# Uridine phosphorylase 1 (UPP1), Homo sapiens (entries 1 to 264 of 528)

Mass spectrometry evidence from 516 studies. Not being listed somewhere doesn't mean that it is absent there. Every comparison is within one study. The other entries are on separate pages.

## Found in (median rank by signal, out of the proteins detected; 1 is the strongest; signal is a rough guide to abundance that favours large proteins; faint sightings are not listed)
- trophectoderm-like cells — #330 of 8600 (1 study)
- RKO cells — #280 of 5600 (8 studies, middle half 200 to 320)
- microglia — #490 of 7200 (1 study)
- SK-MEL-239 cells — #400 of 4700 (1 study)
- SK-MEL-28 cells — #570 of 7000 (2 studies, 530 to 620)
- DU145 cells — #600 of 6200 (2 studies, 420 to 770)
- H1975 cells — #420 of 3000 (1 study)
- AsPC-1 cells — #500 of 4000 (3 studies, 470 to 1500)
- HPDE cells — #400 of 2500 (1 study)
- OKF6/TERT1 cells — #550 of 4100 (1 study)
- SK-MEL-2 cells — #720 of 6600 (1 study)
- embryo — #310 of 1200 (1 study)
- NCI-H1568 cells — #790 of 7200 (1 study)
- JHOC-5 cells — #850 of 6900 (2 studies, 600 to 1100)
- melanoma — #910 of 7400 (2 studies, 290 to 1500)
- 2102Ep cells — #610 of 3200 (1 study)
- limbal epithelial stem cells — #690 of 4100 (1 study)
- NIH:OVCAR-3 cells — #760 of 4900 (1 study)
- naive pluripotent stem cells — #720 of 4300 (1 study)
- BxPC-3 cells — #640 of 3300 (3 studies, 610 to 640)
- SNU-C5 cells (Homo sapiens with Escherichia coli) — #1100 of 9100 (1 study)
- keratinocytes — #740 of 4200 (5 studies, 170 to 2000)
- ES-2 cells — #830 of 4800 (1 study)
- SNU-C5 cells — #1100 of 8000 (1 study)
- bronchial epithelial cells (Homo sapiens with Severe acute respiratory syndrome-related coronavirus) — #910 of 5400 (1 study)
- SU.86.86 cells — #1100 of 7900 (1 study)
- bronchial epithelial cells (Homo sapiens with Severe acute respiratory syndrome coronavirus 2) — #910 of 5400 (1 study)
- NCI-H1975 cells — #940 of 5500 (2 studies, 580 to 1300)
- NCI-H2030 cells — #950 of 5600 (2 studies, 770 to 1100)
- epidermal keratinocytes — #440 of 1200 (1 study)
- WM239A cells — #1100 of 7200 (1 study)
- gingival fibroblasts (Homo sapiens with Human alphaherpesvirus 1) — #940 of 5200 (1 study)
- maternal-fetal contact region — #460 of 1200 (1 study)
- OECM-1 cells — #1100 of 6700 (1 study)
- 143B cells — #900 of 4500 (1 study)
- Panc-1 cells — #1000 of 5600 (8 studies, middle half 820 to 1200)
- mature monocyte-derived dendritic cells — #870 of 3800 (1 study)
- mature monocyte-derived dendritic cells (Homo sapiens with human herpesvirus 2) — #870 of 3800 (1 study)
- monocyte-derived mature dendritic cells — #900 of 3900 (1 study)
- SiHa cells (Homo sapiens with Human papillomavirus type 16) — #920 of 3900 (1 study)
- mature monocyte-derived dendritic cells (Homo sapiens with human herpesvirus 1) — #900 of 3800 (1 study)
- UMRC-2 cells — #720 of 2400 (1 study)
- monocyte-derived mature dendritic cells (Homo sapiens with Human alphaherpesvirus 1) — #930 of 3900 (1 study)
- monocyte-derived mature dendritic cells (Homo sapiens with Human alphaherpesvirus 2) — #940 of 3900 (1 study)
- macrophages — #910 of 3600 (2 studies, 510 to 1300)
- 451Lu cells — #960 of 4000 (1 study)
- THP-1 macrophages (Homo sapiens with Vaccinia virus) — #1300 of 7200 (1 study)
- BT40 cells — #1000 of 4600 (1 study)
- H441 cells — #1400 of 7600 (3 studies, 730 to 2000)
- SCaBER cells — #1200 of 5400 (1 study)
- CaOV3 cells — #1200 of 5000 (1 study)
- glioma stem cells — #1400 of 7000 (3 studies, 770 to 6400)
- CD4+CCR6+ T cells — #1200 of 5000 (1 study)
- trophoblast stem cells — #1200 of 5200 (2 studies, 820 to 1600)
- liver sinusoidal endothelial cells — #1400 of 6800 (1 study)
- neuroepithelial stem cells — #1000 of 3200 (1 study)
- bronchial epithelial cells — #1100 of 3700 (3 studies, 1000 to 1400)
- THP-1 cells (Homo sapiens with Mycobacterium marinum) — #980 of 3100 (1 study)
- THP-1 macrophages — #1200 of 4800 (9 studies, middle half 560 to 1800)
- DKFZ-BT40 cells — #1300 of 5600 (1 study)
- EBC-1 cells — #1500 of 7100 (1 study)
- induced regulatory T cells — #1100 of 3500 (1 study)
- HUVEC-CS cells — #1400 of 5900 (1 study)
- U251 cells — #1400 of 5400 (3 studies, 1200 to 3400)
- tumor-associated macrophages — #1300 of 4700 (2 studies, 920 to 1600)
- head and neck squamous cell carcinoma tumor — #1800 of 9200 (1 study)
- LPS141 cells — #1500 of 6600 (1 study)
- activated CD4+ T cells — #1100 of 3400 (1 study)
- epithelial cells — #1000 of 2900 (1 study)
- monocyte-derived macrophages — #1300 of 5000 (8 studies, middle half 1100 to 1900)
- placenta barrier model — #1600 of 7000 (1 study)
- RCC4 cells — #1600 of 6300 (1 study)
- NCI-H23 cells — #1500 of 5400 (2 studies, 1200 to 1700)
- A431 cells — #1600 of 6200 (4 studies, 1000 to 3300)
- A549-ACE2 cells (Homo sapiens with Severe acute respiratory syndrome-related coronavirus) — #1500 of 5700 (1 study)
- UM-UC-3 cells — #1300 of 4100 (2 studies, 1200 to 1400)
- pancreatic stellate cells — #1300 of 4200 (1 study)
- BPH1 cells — #800 of 1600 (1 study)
- H4 cells — #1400 of 5100 (1 study)
- SCC61 cells — #1200 of 3300 (1 study)
- luminal progenitor cells — #1600 of 5800 (1 study)
- alveolar type 2 epithelial cells — #1100 of 2600 (1 study)
- monocytes (Homo sapiens with Zika virus) — #1100 of 2800 (1 study)
- SW620 cells — #1700 of 6800 (3 studies, 1600 to 2900)
- C-28/I2 cells — #1300 of 3800 (1 study)
- HFFF-TERT fibroblasts (Homo sapiens with human cytomegalovirus) — #1600 of 5800 (1 study)
- pericytes — #1700 of 6500 (1 study)
- T24 cells — #1600 of 5700 (3 studies, 930 to 5500)
- urine — #1000 of 2300 (1 study)
- IGROV1 cells — #1500 of 5200 (1 study)
- MDA-MB-468 cells — #1700 of 6200 (4 studies, 1200 to 2200)
- NCI-H1650 cells — #1300 of 3300 (1 study)
- VM-Cub-1 cells — #1100 of 2400 (1 study)
- glioblastoma stem cells — #1300 of 3400 (1 study)
- naive T cells — #1600 of 5400 (1 study)
- memory T cells — #1600 of 5500 (1 study)
- SW1990 cells — #1900 of 7000 (1 study)
- soleus muscle — #1700 of 5800 (1 study)
- kidney tubular epithelial cells — #2200 of 9200 (1 study)
- epidermis — #980 of 1900 (1 study)
- MCF10A cells — #1700 of 5600 (9 studies, middle half 1600 to 2000)
- fibroblastic foci — #1200 of 2700 (1 study)
- PC-3 cells — #1900 of 6900 (5 studies, 1700 to 3100)
- U-87 MG cells — #2000 of 7400 (3 studies, 1700 to 2900)
- U2OS cells — #1900 of 6500 (14 studies, middle half 1700 to 2500)
- monocytes — #1300 of 2900 (2 studies, 1200 to 1300)
- KURAMOCHI cells — #1700 of 5100 (1 study)
- lung adenocarcinoma cells — #2000 of 7100 (2 studies, 1200 to 2700)
- HCCLM3 cells — #1800 of 5800 (1 study)
- skin organoid epidermis — #2000 of 7100 (1 study)
- saliva — #830 of 1200 (1 study)
- K029A cells — #2000 of 6600 (1 study)
- iPSC-derived macrophages — #1600 of 4500 (4 studies, 510 to 3700)
- HaCaT cells — #1700 of 4900 (6 studies, 760 to 3800)
- LN-229 cells — #1100 of 2000 (2 studies, 730 to 1400)
- esophagus — #1600 of 4100 (2 studies, 840 to 2300)
- SUIT-2 cells — #1200 of 2300 (2 studies, 1100 to 1300)
- organotypic epidermis — #2000 of 6700 (1 study)
- Patu-T cells — #1300 of 2800 (1 study)
- blood outgrowth endothelial cells — #2300 of 8300 (1 study)
- SW1710 cells — #1300 of 2500 (1 study)
- CD8+ T cell clones — #1400 of 2800 (1 study)
- OVSAHO cells — #1800 of 5000 (1 study)
- cultured breast cell line — #2100 of 6900 (1 study)
- pleura — #1900 of 5500 (1 study)
- uterine fluid — #1300 of 2400 (1 study)
- BT-20 cells — #2300 of 8100 (1 study)
- glioblastoma primary cells — #1500 of 3200 (1 study)
- pericytes (Homo sapiens with Human immunodeficiency virus 1 with Severe acute respiratory syndrome coronavirus 2) — #2100 of 6500 (1 study)
- OE33 cells — #1800 of 4600 (2 studies, 1600 to 2000)
- BT12 cells — #1300 of 2400 (1 study)
- lung — #2300 of 7300 (4 studies, 2000 to 3000)
- 2-cell embryo — #2100 of 6100 (1 study)
- MelJuSo cells — #2200 of 6700 (1 study)
- MD55A3 cells — #2400 of 7700 (1 study)
- blood neutrophils — #1700 of 4000 (5 studies, 1500 to 2100)
- BEAS-2B cells — #1900 of 5100 (2 studies, 1300 to 2600)
- HEK293A cells — #1800 of 4400 (1 study)
- A431/CCKBR cells — #1600 of 3500 (1 study)
- oral squamous cell carcinoma — #1900 of 4600 (1 study)
- HPAF-II cells — #2000 of 4900 (1 study)
- SCC13 cells — #1800 of 4400 (1 study)
- ChiPS4 cells — #1700 of 3900 (1 study)
- pericytes (Homo sapiens with Severe acute respiratory syndrome coronavirus 2) — #2300 of 6500 (1 study)
- SW480 cells — #2400 of 7400 (6 studies, 890 to 3900)
- T cells — #1800 of 4200 (4 studies, 1400 to 2900)
- germinal vesicle oocytes — #2200 of 6000 (1 study)
- neutrophils — #2000 of 5000 (1 study)
- HGEK-16 gingival keratinocytes (Homo sapiens with Aggregatibacter actinomycetemcomitans) — #1600 of 3300 (1 study)
- A549-hACE2 cells (Homo sapiens with Severe acute respiratory syndrome coronavirus 2) — #2300 of 6700 (1 study)
- QH cells — #1700 of 3500 (1 study)
- low-grade serous ovarian cancer cells — #1700 of 3400 (1 study)
- GP2d cells — #2300 of 6200 (1 study)
- low-density neutrophils — #1600 of 3200 (1 study)
- valve interstitial cells — #2500 of 7600 (1 study)
- iPSC-derived microglia — #2300 of 6500 (3 studies, 1200 to 2400)
- IMR-90 cells — #2500 of 7500 (1 study)
- A549-hACE2 cells — #2400 of 6700 (1 study)
- blastocyst — #2200 of 5800 (1 study)
- umbilical vein endothelial cells — #2300 of 5900 (3 studies, 1700 to 2700)
- HFFF2 cells (Homo sapiens with Human betaherpesvirus 5) — #2400 of 6800 (1 study)
- ovarian clear cell carcinoma cells — #2300 of 6100 (1 study)
- cardiac endothelial cells — #2800 of 8400 (1 study)
- fibroblasts (Homo sapiens with Human betaherpesvirus 5) — #2500 of 6900 (1 study)
- SK-HEP-1 cells — #1800 of 3600 (1 study)
- A549 cells (Homo sapiens with Influenza A virus) — #2600 of 7100 (4 studies, 1800 to 3000)
- SQ20B cells — #1800 of 3200 (1 study)
- A-498 cells — #2300 of 5300 (2 studies, 2000 to 2600)
- intermediate monocytes — #2000 of 4100 (1 study)
- HepaRG cells — #1500 of 2400 (1 study)
- H1944 cells — #1600 of 2700 (1 study)
- fibroblasts — #2700 of 7000 (2 studies, 2500 to 2800)
- NCI-H292 cells — #2400 of 6000 (1 study)
- N/TERT keratinocytes — #2200 of 4700 (1 study)
- stratum corneum — #1900 of 3500 (1 study)
- HGEK-16 gingival keratinocytes (Homo sapiens with Aggregatibacter aphrophilus) — #1800 of 3300 (1 study)
- A549-ACE2 cells (Homo sapiens with Severe acute respiratory syndrome coronavirus 2) — #2500 of 6000 (2 studies, 1600 to 3400)
- A549-ACE2 cells — #2500 of 6000 (2 studies, 1500 to 3500)
- ACHN cells — #1900 of 3400 (1 study)
- MFM223 and MDA-MB-231 cells — #2700 of 6900 (1 study)
- tumor interstitial fluid — #1600 of 2200 (1 study)
- urothelial tumor cells — #2000 of 3700 (1 study)
- HGEK-16 gingival keratinocytes (Homo sapiens with Aggregatibacter aphrophilus with Aggregatibacter actinomycetemcomitans) — #1900 of 3300 (1 study)
- A549 cells (Homo sapiens with Simian adenovirus Y25 with Severe acute respiratory syndrome coronavirus 2) — #2600 of 6400 (1 study)
- fibroblasts (Homo sapiens with Murine respirovirus) — #2800 of 7300 (1 study)
- cultured cancer cells — #3000 of 8300 (1 study)
- iPSC-derived endothelial cells — #2700 of 6700 (1 study)
- PNT1A cells — #2400 of 5300 (1 study)
- circulating osteoprogenitor cells — #1800 of 2900 (1 study)
- SCC-25 cells — #1900 of 3300 (1 study)
- A2780 cells — #2600 of 6100 (2 studies, 1100 to 4200)
- JSQ-3 cells — #1900 of 3300 (1 study)
- HBEC3-KT cells — #2300 of 4600 (1 study)
- HT-1080 cells — #3200 of 8900 (1 study)
- endothelial colony forming cells — #3100 of 8300 (1 study)
- SW480 and SW620 cells — #2100 of 3700 (1 study)
- DAOY cells — #2600 of 5900 (2 studies, 2100 to 3200)
- HGEK-16 gingival keratinocytes — #1900 of 3100 (1 study)
- MDA-MB-231 cells — #2600 of 5600 (24 studies, middle half 1800 to 3000)
- GAMG cells — #3000 of 7400 (1 study)
- lung microvascular endothelial cells — #2300 of 4600 (1 study)
- granulosa cells — #2600 of 5700 (1 study)
- HK-2 cells (Homo sapiens with Severe acute respiratory syndrome coronavirus 2) — #2300 of 4300 (1 study)
- dermal microvascular endothelial cells — #2900 of 6700 (2 studies, 1400 to 4400)
- carotid atherosclerotic plaque — #2300 of 4400 (1 study)
- A549 cells — #2900 of 6900 (21 studies, middle half 2600 to 3600)
- skin — #2300 of 4100 (2 studies, 2100 to 2500)
- SUM159PT cells — #2700 of 5600 (5 studies, 2100 to 4700)
- pancreatic tumor — #3300 of 8200 (2 studies, 3000 to 3600)
- KGN cells — #2400 of 4600 (2 studies, 2000 to 2900)
- Caki-2 cells — #2100 of 3300 (1 study)
- differentiated neurons — #2100 of 3200 (1 study)
- peripheral blood mononuclear cells — #2900 of 6300 (3 studies, 2100 to 4200)
- bronchoalveolar lavage fluid — #2500 of 4600 (1 study)
- colon mucosa — #2400 of 4200 (1 study)
- EGI-1 cells — #2800 of 5800 (1 study)
- Calu-3 cells (Homo sapiens with Severe acute respiratory syndrome coronavirus 2) — #3200 of 7400 (3 studies, 1700 to 4000)
- Calu-3 cells — #3200 of 7400 (2 studies, 1800 to 4700)
- bladder cancer cell lines — #2600 of 4900 (1 study)
- urothelial tumoroids — #2300 of 3800 (1 study)
- HFFF-TERT fibroblasts (Homo sapiens with Vaccinia virus) — #3100 of 6900 (2 studies, 2800 to 3500)
- NCI-H838 cells — #2100 of 3100 (1 study)
- A375 cells — #3000 of 6200 (9 studies, middle half 2700 to 3300)
- pelvis bone marrow — #2800 of 5500 (1 study)
- hepatocyte spheroids — #2300 of 3700 (1 study)
- Hs 578T cells — #2900 of 5600 (2 studies, 1900 to 3800)
- urothelial cells (Homo sapiens with BK polyomavirus) — #3300 of 7500 (1 study)
- HFFF-TERT fibroblasts — #3200 of 6900 (2 studies, 2700 to 3600)
- pancreatic duct-like organoids — #2400 of 3900 (1 study)
- liver endothelial cells — #3600 of 8400 (1 study)
- hTERT RPE-1 cells — #3500 of 7800 (2 studies, 3300 to 3600)
- iPSC-derived astrocytes (Homo sapiens with JC polyomavirus) — #3400 of 7600 (1 study)
- tumor pericytes — #3000 of 5600 (1 study)
- mesangial cells — #3300 of 6800 (1 study)
- A549 cells (Homo sapiens with Severe acute respiratory syndrome coronavirus 2) — #3100 of 6000 (2 studies, 2600 to 3600)
- urothelial cells — #3400 of 7500 (1 study)
- KYSE-270 cells — #3600 of 8300 (1 study)
- ARPE-19 cells — #3600 of 8300 (1 study)
- ERα-CALUX cells — #2700 of 4700 (1 study)
- aortic endothelial cells — #3100 of 6100 (2 studies, 1900 to 4400)
- lymphoma cell lines — #3800 of 9100 (1 study)
- Caco-2 cells — #3400 of 7100 (2 studies, 1800 to 4900)
- DLD-1 cells — #3900 of 9300 (2 studies, 2700 to 5000)
- mammary epithelial and breast cancer cell lines — #2600 of 4300 (1 study)
- bone marrow plasma cells — #3100 of 5900 (1 study)
- jejunal enterocytes — #3200 of 6200 (1 study)
- HFFF2 cells — #3300 of 6700 (1 study)
- HFFF-TERT fibroblasts (Homo sapiens with Human betaherpesvirus 5) — #3600 of 7800 (1 study)
- HUVEC — #3800 of 8500 (3 studies, 2700 to 5400)
- A549 cells (Homo sapiens with Human adenovirus C serotype 5) — #3100 of 5600 (1 study)
- gastric cancer cell lines — #3600 of 7500 (1 study)
- HEK293 cells — #3600 of 7300 (10 studies, middle half 2500 to 4000)
- MIA PaCa-2 cells — #3400 of 6800 (5 studies, 800 to 5300)
- CD8+ CAR-T cells — #3300 of 6400 (1 study)
- skin fibroblasts — #3600 of 7300 (2 studies, 3100 to 4000)
- BLM cells — #3700 of 7700 (1 study)
- glioblastoma cells — #3500 of 6800 (4 studies, 2100 to 4100)
- HaCaT cells (Homo sapiens with Human alphaherpesvirus 1) — #3200 of 5800 (1 study)
- iPSC-derived astrocytes — #3600 of 6900 (2 studies, 3500 to 3600)
- HT-29 cells — #4000 of 8600 (2 studies, 2100 to 5900)
- SK-BR-3 cells — #3200 of 5600 (1 study)
- KM12SM cells — #3500 of 6700 (1 study)
- cancer cell lines — #3500 of 6600 (1 study)
- A549 cells (Homo sapiens with Influenza B virus) — #3200 of 5300 (1 study)